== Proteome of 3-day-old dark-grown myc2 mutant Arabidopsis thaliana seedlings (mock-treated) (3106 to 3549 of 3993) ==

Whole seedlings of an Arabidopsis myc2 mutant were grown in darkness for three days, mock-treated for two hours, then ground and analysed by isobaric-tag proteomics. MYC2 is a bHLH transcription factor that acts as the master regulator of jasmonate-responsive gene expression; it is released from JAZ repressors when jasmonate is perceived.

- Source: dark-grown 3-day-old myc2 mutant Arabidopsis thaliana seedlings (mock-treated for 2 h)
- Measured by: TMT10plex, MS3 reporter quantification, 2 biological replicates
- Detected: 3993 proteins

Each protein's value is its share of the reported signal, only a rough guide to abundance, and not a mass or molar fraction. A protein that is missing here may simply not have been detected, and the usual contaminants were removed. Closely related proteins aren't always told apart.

rank	gene_or_accession	description	abundance (ppm)
3106	THO2	THO complex subunit 2	41
3107	GLCAK1	Glucuronokinase 1	41
3108	At4g17650	Polyketide cyclase / dehydrase and lipid transport protein	41
3109	AT4G12280	Copper amine oxidase family protein	41
3110	SWO1	Protein SWOLLEN 1	41
3111	XRN4	5'-3' exoribonuclease 4	41
3112	RAR1	Cysteine and histidine-rich domain-containing protein RAR1	41
3113	At1g06550	3-hydroxyisobutyryl-CoA hydrolase-like protein 5	41
3114	MCM3	DNA replication licensing factor MCM3	41
3115	RRP44A	Exosome complex exonuclease RRP44 homolog A	41
3116	CALS3	Callose synthase 3	41
3117	AT3G33530	Transducin family protein / WD-40 repeat family protein	40
3118	PLP1/PLP5	Patatin-like protein 1	40
3119	CYP95	Peptidyl-prolyl cis-trans isomerase CYP95	40
3120	GTE4	Transcription factor GTE4	40
3121	ACO4	1-aminocyclopropane-1-carboxylate oxidase 4	40
3122	TOR1	Microtubule-associated protein TORTIFOLIA1	40
3123	OVA1	Methionine--tRNA ligase, chloroplastic/mitochondrial	40
3124	At5g16450/At3g02770	Putative 4-hydroxy-4-methyl-2-oxoglutarate aldolase 2	40
3125	rpoC2	DNA-directed RNA polymerase subunit beta''	40
3126	LSM1A	Sm-like protein LSM1A	40
3127	At4g22000	unknown protein	40
3128	REIL2	Cytoplasmic 60S subunit biogenesis factor REI1 homolog 2	40
3129	At2g03430	Ankyrin repeat family protein	40
3130	AT3G47560	alpha/beta-Hydrolases superfamily protein	40
3131	4CLL9	4-coumarate--CoA ligase-like 9	40
3132	PSP	Phosphoserine phosphatase, chloroplastic	40
3133	At3g07030	Alba DNA/RNA-binding protein	40
3134	PSA3	Photosystem I assembly factor PSA3, chloroplastic	39
3135	At3g13410	unknown protein	39
3136	ELP5	Elongator complex protein 5	39
3137	UPL1	E3 ubiquitin-protein ligase UPL1	39
3138	WDR12	Ribosome biogenesis protein WDR12 homolog	39
3139	RPL21M	Large ribosomal subunit protein bL21m	39
3140	At1g07830	ribosomal protein L29 family protein	39
3141	CSN1	COP9 signalosome complex subunit 1	39
3142	At3g59980	Nucleic acid-binding, OB-fold-like protein	39
3143	RPA2A	Replication protein A 32 kDa subunit A	39
3144	CRK11/CRK19/CRK20/…	Cysteine-rich receptor-like protein kinase 11	39
3145	NERD	Zinc finger CCCH domain-containing protein 19	39
3146	BHLH122	Transcription factor bHLH122	39
3147	At3g24530	AAA-type ATPase family protein / ankyrin repeat family protein	39
3148	At1g27300	unknown protein	39
3149	PP16-2	16 kDa phloem protein 2	39
3150	FOLD1	Bifunctional protein FolD 1, mitochondrial	39
3151	MT4B/MT4A	Metallothionein-like protein 4B	39
3152	HCC1	Protein SCO1 homolog 1, mitochondrial	39
3153	PIP2-7	Aquaporin PIP2-7	39
3154	RH8	DEAD-box ATP-dependent RNA helicase 8	39
3155	At1g77550	tubulin-tyrosine ligases	39
3156	NFYC3/NFYC9/NFYC1/…	Nuclear transcription factor Y subunit C-3	38
3157	At1g80890	unknown protein	38
3158	MAEA	Protein MAEA homolog	38
3159	At5g40190	RNA ligase/cyclic nucleotide phosphodiesterase family protein	38
3160	PAP6	Plastid-lipid-associated protein 6, chloroplastic	38
3161	MAP65-2	65-kDa microtubule-associated protein 2	38
3162	FIPS5	FIP1[V]-like protein	38
3163	SGT1A	Protein SGT1 homolog A	38
3164	MTP1	Metal tolerance protein 1	38
3165	At4g25580	CAP160 protein	38
3166	BRM	ATP-dependent helicase BRM	38
3167	AT1G67950	RNA-binding (RRM/RBD/RNP motifs) family protein	38
3168	RABF2A	Ras-related protein RABF2a	38
3169	At1g07040	2-oxoadipate dioxygenase/decarboxylase, chloroplastic	38
3170	ALDH10A9	Aminoaldehyde dehydrogenase ALDH10A9, peroxisomal	38
3171	DPL1	Sphingosine-1-phosphate lyase	38
3172	UGT78D1/UGT78D2	Flavonol-3-O-rhamnosyltransferase	38
3173	RAB28	Late embryogenesis abundant protein 31	38
3174	CITRX	Thioredoxin-like protein CITRX, chloroplastic	38
3175	RH53	DEAD-box ATP-dependent RNA helicase 53, mitochondrial	38
3176	AEE22/AAE12/AAE20/…	Probable acyl-activating enzyme 22	38
3177	ARGAH1	Arginase 1, mitochondrial	38
3178	NAP1	Protein NAP1	37
3179	CDC5	Cell division cycle 5-like protein	37
3180	SIA1	Sialyltransferase-like protein 1	37
3181	At1g12010	1-aminocyclopropane-1-carboxylate oxidase 3	37
3182	AIR9	187-kDa microtubule-associated protein AIR9	37
3183	VAMP711	Vesicle-associated membrane protein 711	37
3184	DDR4	DDT domain-containing protein DDR4	37
3185	FAD-OXR	Berberine bridge enzyme-like 22	37
3186	AT4G24920	secE/sec61-gamma protein transport protein	37
3187	AT2G20390	unknown protein	37
3188	At3g44190	FAD/NAD(P)-binding oxidoreductase family protein	37
3189	SMC1	Structural maintenance of chromosomes protein 1	37
3190	APR3/APR1/APR2	5'-adenylylsulfate reductase 3, chloroplastic	37
3191	At2g41380	S-adenosyl-L-methionine-dependent methyltransferases superfamily protein	37
3192	SOT12	Cytosolic sulfotransferase 12	37
3193	GPDHC1	Glycerol-3-phosphate dehydrogenase [NAD(+)] GPDHC1, cytosolic	37
3194	CYP705A22	Cytochrome P450 705A22	37
3195	At5g38840	SMAD/FHA domain-containing protein	37
3196	At5g53180	Polypyrimidine tract-binding protein homolog 2	37
3197	NUP133	Nuclear pore complex protein NUP133	37
3198	XRN3	5'-3' exoribonuclease 3	37
3199	At5g53045	unknown protein	37
3200	PSAT2	Phosphoserine aminotransferase 2, chloroplastic	37
3201	At2g44790	Uclacyanin-2	37
3202	EXPA1	Expansin-A1	37
3203	COG6	Conserved oligomeric Golgi complex subunit 6	37
3204	NPC3	Non-specific phospholipase C3	37
3205	NOL	Chlorophyll(ide) b reductase NOL, chloroplastic	37
3206	SCL30A	Serine/arginine-rich SC35-like splicing factor SCL30A	37
3207	At1g33490	unknown protein	37
3208	VCL1	Protein VACUOLELESS1	37
3209	COG2	Conserved oligomeric Golgi complex subunit 2	37
3210	At2g04650	ADP-glucose pyrophosphorylase family protein	37
3211	AT2G42320	nucleolar protein gar2-related	37
3212	PAO5	Probable polyamine oxidase 5	37
3213	At4g32605	Mitochondrial glycoprotein family protein	37
3214	AT3G09250	Nuclear transport factor 2 (NTF2) family protein	36
3215	D6PK	Serine/threonine-protein kinase D6PK	36
3216	AT5G17910.2	unknown protein	36
3217	CYP71	Peptidyl-prolyl cis-trans isomerase CYP71	36
3218	TTM1	Inorganic pyrophosphatase TTM1	36
3219	UGT89B1	Flavonol 3-O-glucosyltransferase UGT89B1	36
3220	At1g35220	unknown protein	36
3221	At5g19050	alpha/beta-Hydrolases superfamily protein	36
3222	PNC1	Peroxisomal adenine nucleotide carrier 1	36
3223	At5g39590	TLD-domain containing nucleolar protein	36
3224	DJ1B	Protein DJ-1 homolog B	36
3225	At5g14720	Protein kinase superfamily protein	36
3226	At3g02710	ARM repeat superfamily protein	36
3227	AT3G04260.1	plastid transcriptionally active 3	36
3228	ACR4	ACT domain-containing protein ACR4	36
3229	ARI8	Probable E3 ubiquitin-protein ligase ARI8	36
3230	At2g26780	ARM repeat superfamily protein	36
3231	At5g04885	Glycosyl hydrolase family protein	36
3232	At3g02650	Small ribosomal subunit protein mS80 (rPPR6)	36
3233	STR11	Rhodanese-like domain-containing protein 11, chloroplastic	36
3234	AT3G52170	DNA binding	36
3235	psaC	Photosystem I iron-sulfur center	36
3236	atpF	ATP synthase subunit b, chloroplastic	36
3237	At2g32520	alpha/beta-Hydrolases superfamily protein	36
3238	PETJ	Cytochrome c6, chloroplastic	36
3239	SUFE1	SufE-like protein 1, chloroplastic/mitochondrial	36
3240	GK-2/GK-1	Guanylate kinase 2	35
3241	MEB1	Membrane protein of ER body 1	35
3242	LAP2	Leucine aminopeptidase 2, chloroplastic	35
3243	At4g23500	Pectin lyase-like superfamily protein	35
3244	PRA1B1	PRA1 family protein B1	35
3245	At5g48900/At3g24670	Probable pectate lyase 20	35
3246	KDSB	3-deoxy-manno-octulosonate cytidylyltransferase, mitochondrial	35
3247	At1g19450	Sugar transporter ERD6-like 4	35
3248	SCYL2B/SCYL2A	SCY1-like protein 2 B	35
3249	PRA1B4	PRA1 family protein B4	35
3250	KIN7D	Kinesin-like protein KIN-7D, mitochondrial	35
3251	BOP1	Ribosome biogenesis protein BOP1 homolog	35
3252	TIC214/AtMg00370	Protein TIC 214	35
3253	VHA-a1	V-type proton ATPase subunit a1	35
3254	MON1	Vacuolar fusion protein MON1 homolog	35
3255	At3g12650	unknown protein	35
3256	GALAK	Galacturonokinase	35
3257	AT5G06120	ARM repeat superfamily protein	35
3258	At3g27220	Kelch repeat-containing protein At3g27220	35
3259	At5g65960	GTP binding	35
3260	PAHX	Phytanoyl-CoA dioxygenase	35
3261	B''ALPHA	Serine/threonine protein phosphatase 2A regulatory subunit B''alpha	35
3262	FLR1	Leucine-rich repeat protein FLOR 1	35
3263	AAE7	Acetate/butyrate--CoA ligase AAE7, peroxisomal	35
3264	CSLD3	Cellulose synthase-like protein D3	35
3265	AT2G47090	RING/U-box superfamily protein	35
3266	RPL13AD	Large ribosomal subunit protein uL13w	35
3267	AT5G03880.1	Thioredoxin family protein	35
3268	RHIP1	RGS1-HXK1-interacting protein 1	35
3269	HSCB	Iron-sulfur cluster co-chaperone protein HscB homolog	35
3270	HEXO3	Beta-hexosaminidase 3	35
3271	rpoA	DNA-directed RNA polymerase subunit alpha	35
3272	MFT	Protein MOTHER of FT and TFL1	34
3273	CEQORH	Chloroplast envelope quinone oxidoreductase homolog	34
3274	PUMPKIN	Uridylate kinase PUMPKIN, chloroplastic	34
3275	At5g17010	D-xylose-proton symporter-like 2	34
3276	At4g16800	Probable enoyl-CoA hydratase 2, mitochondrial	34
3277	At4g39820	Tetratricopeptide repeat (TPR)-like superfamily protein	34
3278	HPGT2	Hydroxyproline O-galactosyltransferase HPGT2	34
3279	GN	ARF guanine-nucleotide exchange factor GNOM	34
3280	TPR2	Topless-related protein 2	34
3281	GAUT7	Probable galacturonosyltransferase 7	34
3282	AT5G53620	unknown protein	34
3283	FATB	Palmitoyl-acyl carrier protein thioesterase, chloroplastic	34
3284	GSTL3	Glutathione S-transferase L3	34
3285	At3g60440	Phosphoglycerate mutase family protein	34
3286	At5g02050	Mitochondrial glycoprotein family protein	34
3287	AT2G34560	P-loop containing nucleoside triphosphate hydrolases superfamily protein	34
3288	DUT	Deoxyuridine 5'-triphosphate nucleotidohydrolase	34
3289	AT3G01590	Galactose mutarotase-like superfamily protein	34
3290	ATPD	ATP synthase subunit delta, chloroplastic	34
3291	ASG2	Protein ALTERED SEED GERMINATION 2	34
3292	AT5G59210	myosin heavy chain-related	34
3293	MCM6	DNA replication licensing factor MCM6	34
3294	At1g33680	KH domain-containing protein	34
3295	RGLG4	E3 ubiquitin-protein ligase RGLG4	34
3296	AT1G11905	B-cell receptor-associated protein 31-like	34
3297	FAAH	Fatty acid amide hydrolase	34
3298	RH50	DEAD-box ATP-dependent RNA helicase 50	34
3299	PCO1	Plant cysteine oxidase 1	34
3300	F6'H1/F6'H2	Feruloyl CoA ortho-hydroxylase 1	34
3301	NUP107	Nuclear pore complex protein NUP107	34
3302	GNA1	Glucosamine 6-phosphate N-acetyltransferase	33
3303	At1g03350	BSD domain-containing protein	33
3304	UCRQ-2/UCRQ-1	Cytochrome b-c1 complex subunit 8-2, mitochondrial	33
3305	AT3G52660.2	RNA-binding (RRM/RBD/RNP motifs) family protein	33
3306	AIR12	Auxin-induced in root cultures protein 12	33
3307	KAKU4	Protein KAKU4	33
3308	SR30	Serine/arginine-rich splicing factor SR30	33
3309	RGP3	UDP-arabinopyranose mutase 3	33
3310	At4g29680	Alkaline-phosphatase-like family protein	33
3311	CID6	Polyadenylate-binding protein-interacting protein 6	33
3312	ASMT	Acetylserotonin O-methyltransferase	33
3313	At1g60630	Inactive leucine-rich repeat receptor-like serine/threonine-protein kinase At1g60630	33
3314	PTI13	PTI1-like tyrosine-protein kinase 3	33
3315	PREP2	Presequence protease 2, chloroplastic/mitochondrial	33
3316	KLCR2	Protein KINESIN LIGHT CHAIN-RELATED 2	33
3317	RPS11B	Small ribosomal subunit protein uS17y	33
3318	AT3G62010	unknown protein	33
3319	SUS4	Sucrose synthase 4	33
3320	NAT12	Nucleobase-ascorbate transporter 12	33
3321	At2g01600	Putative clathrin assembly protein At2g01600	33
3322	At1g31160	HISTIDINE TRIAD NUCLEOTIDE-BINDING 2	32
3323	AGT3	Alanine--glyoxylate aminotransferase 2 homolog 2, mitochondrial	32
3324	LCAT4	Lecithin-cholesterol acyltransferase-like 4	32
3325	At1g30630	Coatomer subunit epsilon-1	32
3326	AIG2LA	AIG2-like protein A	32
3327	At4g02530	Thylakoid lumenal 16.5 kDa protein, chloroplastic	32
3328	AT2G47960.1	unknown protein	32
3329	RAP74	Transcription initiation factor IIF subunit alpha	32
3330	TRX2	Thioredoxin H2	32
3331	MTX1	Mitochondrial outer membrane import complex protein METAXIN	32
3332	FKBP16-3	Peptidyl-prolyl cis-trans isomerase FKBP16-3, chloroplastic	32
3333	PME51	Probable pectinesterase/pectinesterase inhibitor 51	32
3334	AT5G01010	EXPRESSED IN: 23 plant structures	32
3335	DJ1E	DJ-1 protein homolog E	32
3336	At2g23940	Protein of unknown function (DUF788)	32
3337	AT3G18240	Ribosomal protein S24/S35, mitochondrial	32
3338	PU1	Pullulanase 1, chloroplastic	32
3339	AT4G33080	AGC (cAMP-dependent, cGMP-dependent and protein kinase C) kinase family protein	32
3340	MFP1	MAR-binding filament-like protein 1	32
3341	KPHMT2	3-methyl-2-oxobutanoate hydroxymethyltransferase 2, mitochondrial	32
3342	GRDP1	Glycine-rich domain-containing protein 1	32
3343	At5g13980	Probable alpha-mannosidase At5g13980	32
3344	PHOS32	Universal stress protein PHOS32	32
3345	RABH1E/RABH1D	Ras-related protein RABH1e	32
3346	AHL26/AHL24	AT-hook motif nuclear-localized protein 26	31
3347	WHY2	Single-stranded DNA-binding protein WHY2, mitochondrial	31
3348	PAE1	Proteasome subunit alpha type-5-A	31
3349	AT3G19370	Plant protein of unknown function (DUF869)	31
3350	AHL14	AT-hook motif nuclear-localized protein 14	31
3351	RBP47B	Polyadenylate-binding protein RBP47B	31
3352	ALDH22A1	Aldehyde dehydrogenase 22A1	31
3353	PER12	Peroxidase 12	31
3354	PI4KB1	Phosphatidylinositol 4-kinase beta 1	31
3355	SDF2	Stromal cell-derived factor 2-like protein	31
3356	At2g34020	Calcium-binding EF-hand family protein	31
3357	CHMP1B/CHMP1A	ESCRT-related protein CHMP1B	31
3358	AT1G75560	zinc knuckle (CCHC-type) family protein	31
3359	GG2	Guanine nucleotide-binding protein subunit gamma 2	31
3360	NDB1	External alternative NAD(P)H-ubiquinone oxidoreductase B1, mitochondrial	31
3361	AT5G57700	BNR/Asp-box repeat family protein	31
3362	PPA1	Soluble inorganic pyrophosphatase 1	31
3363	At1g52670	Single hybrid motif superfamily protein	31
3364	At4g25730	FtsJ-like methyltransferase family protein	31
3365	ARR4/ARR3	Two-component response regulator ARR4	31
3366	CSLA2	Glucomannan 4-beta-mannosyltransferase 2	31
3367	At2g43610	Endochitinase At2g43610	31
3368	At2g25940	Vacuolar-processing enzyme alpha-isozyme	31
3369	At5g49945	Uncharacterized protein At5g49945	31
3370	AT5G36100	unknown protein	31
3371	At5g45160	Protein ROOT HAIR DEFECTIVE 3 homolog 2	30
3372	STY46	Serine/threonine-protein kinase STY46	30
3373	At3g56460	GroES-like zinc-binding alcohol dehydrogenase family protein	30
3374	AT4G01290	unknown protein	30
3375	UBC10/UBC9/UBC8	Ubiquitin-conjugating enzyme E2 10	30
3376	BCAT5	Branched-chain-amino-acid aminotransferase 5, chloroplastic	30
3377	ASA2	Anthranilate synthase alpha subunit 2, chloroplastic	30
3378	MLO15	MLO-like protein 15	30
3379	RPL21	Large ribosomal subunit protein bL21c	30
3380	AT1G73460	Protein kinase superfamily protein	30
3381	AT2G47640	Small nuclear ribonucleoprotein family protein	30
3382	At5g18200	ADP-glucose phosphorylase	30
3383	RPT2B	26S proteasome regulatory subunit 4 homolog B	30
3384	HMGB5	High mobility group B protein 5	30
3385	VAC14	Protein VAC14 homolog	30
3386	LSG1-2	GTPase LSG1-2	30
3387	AGAL2	Alpha-galactosidase 2	30
3388	At3g48410	alpha/beta-Hydrolases superfamily protein	30
3389	UPF2	Regulator of nonsense transcripts UPF2	30
3390	At3g17020	Adenine nucleotide alpha hydrolases-like superfamily protein	30
3391	FLA17	Fasciclin-like arabinogalactan protein 17	30
3392	TOPP4	Serine/threonine-protein phosphatase PP1 isozyme 4	29
3393	At1g72090	Methylthiotransferase	29
3394	CBSDUFCH1	Putative DUF21 domain-containing protein At3g13070, chloroplastic	29
3395	MAP70.2	Microtubule-associated protein 70-2	29
3396	AMY3	Alpha-amylase 3, chloroplastic	29
3397	SCPL48	Serine carboxypeptidase-like 48	29
3398	CYS1	Cysteine proteinase inhibitor 1	29
3399	MPK8	Mitogen-activated protein kinase 8	29
3400	DRIP1	E3 ubiquitin protein ligase DRIP1	29
3401	CHY1	3-hydroxyisobutyryl-CoA hydrolase 1	29
3402	At1g47840	Hexokinase-like 1 protein	29
3403	TON1A	Protein TONNEAU 1a	29
3404	CCZ1A	Vacuolar fusion protein CCZ1 homolog A	29
3405	AT5G46870.1	RNA-binding (RRM/RBD/RNP motifs) family protein	29
3406	PAO	Pheophorbide a oxygenase, chloroplastic	29
3407	AIR3	Subtilisin-like protease SBT5.3	29
3408	AT2G01260	Protein of unknown function (DUF789)	29
3409	At5g65520	Tetratricopeptide repeat (TPR)-like superfamily protein	29
3410	At1g60730	Probable aldo-keto reductase 5	29
3411	AT3G24200.1	FAD/NAD(P)-binding oxidoreductase family protein	29
3412	GGPPS1	Heterodimeric geranylgeranyl pyrophosphate synthase large subunit 1, chloroplastic	29
3413	TON2	Probable serine/threonine-protein phosphatase 2A regulatory subunit B'' subunit TON2	29
3414	UGE2	UDP-glucose 4-epimerase 2	29
3415	DEGP8	Protease Do-like 8, chloroplastic	29
3416	ASIL1	Trihelix transcription factor ASIL1	29
3417	AT1G30070	SGS domain-containing protein	29
3418	GH3.15	Indole-3-acetic acid-amido synthetase GH3.15	29
3419	At4g37210	Tetratricopeptide repeat (TPR)-like superfamily protein	29
3420	At1g77670	Pyridoxal phosphate (PLP)-dependent transferases superfamily protein	29
3421	At3g55600	Membrane fusion protein Use1	28
3422	NUP214	Nuclear pore complex protein NUP214	28
3423	AT5G04420	Galactose oxidase/kelch repeat superfamily protein	28
3424	At2g40730	Protein kinase family protein with ARM repeat domain	28
3425	RBR1	Retinoblastoma-related protein 1	28
3426	TPS6	Alpha,alpha-trehalose-phosphate synthase [UDP-forming] 6	28
3427	MTV1	Protein MODIFIED TRANSPORT TO THE VACUOLE 1	28
3428	At4g08310	FUNCTIONS IN: molecular_function unknown	28
3429	AT3G20920	translocation protein-related	28
3430	At3g19508	LYR motif-containing protein At3g19508	28
3431	TYRAAT2	Arogenate dehydrogenase 2, chloroplastic	28
3432	AT1G01080	RNA-binding (RRM/RBD/RNP motifs) family protein	28
3433	PAT	Bifunctional aspartate aminotransferase and glutamate/aspartate-prephenate aminotransferase	28
3434	ZFWD2	Zinc finger CCCH domain-containing protein 63	28
3435	DHNAT1	1,4-dihydroxy-2-naphthoyl-CoA thioesterase 1	28
3436	AT5G54320.1	Protein of unknown function (DUF295)	28
3437	At5g14540	Protein of unknown function (DUF1421)	28
3438	At1g73200	Putative integral membrane protein conserved region (DUF2404)	28
3439	PEX11C	Peroxisomal membrane protein 11C	28
3440	MCM7	DNA replication licensing factor MCM7	28
3441	BLI	Protein BLISTER	28
3442	RLPH2	Tyrosine-protein phosphatase RLPH2	28
3443	At2g46780	RNA-binding (RRM/RBD/RNP motifs) family protein	28
3444	At3g17160	unknown protein	28
3445	At3g07010	Probable pectate lyase 8	28
3446	AT3G54200.1	Late embryogenesis abundant (LEA) hydroxyproline-rich glycoprotein family	28
3447	AT1G11480	eukaryotic translation initiation factor-related	28
3448	ML1	Protein MEI2-like 1	28
3449	NMT2	Phosphoethanolamine N-methyltransferase 2	27
3450	IGMT5	Indole glucosinolate O-methyltransferase 5	27
3451	LPEAT1	Lysophospholipid acyltransferase LPEAT1	27
3452	DIT1	Dicarboxylate transporter 1, chloroplastic	27
3453	EIN2	Ethylene-insensitive protein 2	27
3454	NRPA1	DNA-directed RNA polymerase I subunit 1	27
3455	PFD5	Prefoldin subunit 5	27
3456	WRKY3	Probable WRKY transcription factor 3	27
3457	TKPR2	Tetraketide alpha-pyrone reductase 2	27
3458	At3g52640/At3g52650	Nicastrin	27
3459	BZIP18	bZIP transcription factor 18	27
3460	At1g48090	calcium-dependent lipid-binding family protein	27
3461	AT5G38600.1	Proline-rich spliceosome-associated (PSP) family protein / zinc knuckle (CCHC-type) family protein	27
3462	PER64	Peroxidase 64	27
3463	FER4	Ferritin-4, chloroplastic	27
3464	PEL1/PEL2	Protein PELOTA 1	27
3465	At1g22440	Alcohol dehydrogenase-like 2	27
3466	TATB	Sec-independent protein translocase protein TATB, chloroplastic	27
3467	At5g32450	RNA binding (RRM/RBD/RNP motifs) family protein	27
3468	At5g46580	Pentatricopeptide repeat-containing protein At5g46580, chloroplastic	27
3469	KIN14N/KIN14C	Kinesin-like protein KIN-14N	27
3470	AT4G18905	Transducin/WD40 repeat-like superfamily protein	27
3471	CAR10	Protein C2-DOMAIN ABA-RELATED 10	27
3472	PAP9	Probable plastid-lipid-associated protein 9, chloroplastic	27
3473	ACA10	Calcium-transporting ATPase 10, plasma membrane-type	27
3474	AT1G78780	pathogenesis-related family protein	27
3475	SYNO	Asparagine--tRNA ligase, chloroplastic/mitochondrial	27
3476	PPRD2	Polyprenal reductase 2	27
3477	AT4G15640	unknown protein	27
3478	TTM3	Triphosphate tunnel metalloenzyme 3	27
3479	AT5G27970	ARM repeat superfamily protein	26
3480	AT5G50680	SUMO activating enzyme 1B	26
3481	AAP19-1/AAP19-2	AP-1 complex subunit sigma-1	26
3482	ABI1/ABI2	Protein phosphatase 2C 56	26
3483	MLP423	MLP-like protein 423	26
3484	At5g27330	Prefoldin chaperone subunit family protein	26
3485	At4g17260	Lactate/malate dehydrogenase family protein	26
3486	VAD1	Protein VASCULAR ASSOCIATED DEATH 1, chloroplastic	26
3487	SPR1	Protein SPIRAL1	26
3488	At2g25890	Oleosin family protein	26
3489	At1g19600	pfkB-like carbohydrate kinase family protein	26
3490	At3g12590	unknown protein	26
3491	At1g21580	Uncharacterized protein At1g21580	26
3492	RPL34C	Large ribosomal subunit protein eL34x	26
3493	At4g31130	Protein of unknown function (DUF1218)	26
3494	At1g14960	Polyketide cyclase/dehydrase and lipid transport superfamily protein	26
3495	At2g27900	AT2G27900 protein	26
3496	PPD6	PsbP domain-containing protein 6, chloroplastic	26
3497	GSO2/RLP33	LRR receptor-like serine/threonine-protein kinase GSO2	26
3498	At5g61450	P-loop containing nucleoside triphosphate hydrolases superfamily protein	26
3499	RABA5E	Ras-related protein RABA5e	26
3500	RPL29	Large ribosomal subunit protein uL29c	26
3501	SAP1	Zinc finger A20 and AN1 domain-containing stress-associated protein 1	26
3502	SMP1/SMP2	Pre-mRNA-splicing factor SLU7-A	26
3503	ZHD5	Zinc-finger homeodomain protein 5	26
3504	TSPO	Translocator protein homolog	26
3505	PXG3	Probable peroxygenase 3	26
3506	PHR1	Protein PHOSPHATE STARVATION RESPONSE 1	26
3507	SMC4	Structural maintenance of chromosomes protein 4	26
3508	At3g08960	ARM repeat superfamily protein	26
3509	At1g10490	RNA cytidine acetyltransferase 1	26
3510	At2g30670	Tropinone reductase homolog At2g30670	26
3511	At5g10780	ER membrane protein complex subunit 4	25
3512	AGM1	Arabinogalactan O-methyltransferase 1	25
3513	AT5G65760.1	Serine carboxypeptidase S28 family protein	25
3514	At5g22840	Protein kinase superfamily protein	25
3515	At3g53390	Transducin/WD40 repeat-like superfamily protein	25
3516	At3g58470	nucleic acid binding	25
3517	NPC6	Non-specific phospholipase C6	25
3518	At5g19860	Protein of unknown function, DUF538	25
3519	At3g13150	Pentatricopeptide repeat-containing protein At3g13150	25
3520	CCR4-1	Carbon catabolite repressor protein 4 homolog 1	25
3521	VHA-c''2/VHA-c''1	V-type proton ATPase subunit c''2	25
3522	CTL1	Chitinase-like protein 1	25
3523	At5g47430	E3 ubiquitin ligase PQT3-like	25
3524	AT5G16260.1	RNA binding (RRM/RBD/RNP motifs) family protein	25
3525	SFR2	Galactolipid galactosyltransferase SFR2, chloroplastic	25
3526	NIC3	Nicotinamidase 3	25
3527	BT1	Adenine nucleotide transporter BT1, chloroplastic/mitochondrial	25
3528	AT5G15610	Proteasome component (PCI) domain protein	25
3529	CID10	Polyadenylate-binding protein-interacting protein 10	25
3530	At2g22230	Thioesterase superfamily protein	25
3531	MRL1	Pentatricopeptide repeat-containing protein MRL1, chloroplastic	25
3532	TIP2-1	Aquaporin TIP2-1	25
3533	MCCB	Methylcrotonoyl-CoA carboxylase beta chain, mitochondrial	25
3534	SCPL19	Serine carboxypeptidase-like 19	25
3535	At3g22980	Ribosomal protein S5/Elongation factor G/III/V family protein	25
3536	KIN13A	Kinesin-like protein KIN-13A	25
3537	IREH1	Probable serine/threonine protein kinase IREH1	25
3538	AT1G17100.1	SOUL heme-binding family protein	25
3539	CURT1A	Protein CURVATURE THYLAKOID 1A, chloroplastic	25
3540	AATP2/AATP1	ADP,ATP carrier protein 2, chloroplastic	25
3541	SDH2-3	Succinate dehydrogenase [ubiquinone] iron-sulfur subunit 3, mitochondrial	25
3542	CLC-A/CLC-B	Chloride channel protein CLC-a	25
3543	VPS35B	Vacuolar protein sorting-associated protein 35B	25
3544	UGT71C1	Flavonol 3-O-glucosyltransferase UGT71C1	25
3545	At3g21360	Clavaminate synthase-like protein At3g21360	25
3546	RBG5	Glycine-rich RNA-binding protein 5, mitochondrial	25
3547	ATG101	Autophagy-related protein 101	25
3548	At1g76760	Thioredoxin Y1, chloroplastic	25
3549	At5g17580	BTB/POZ domain-containing protein At5g17580	25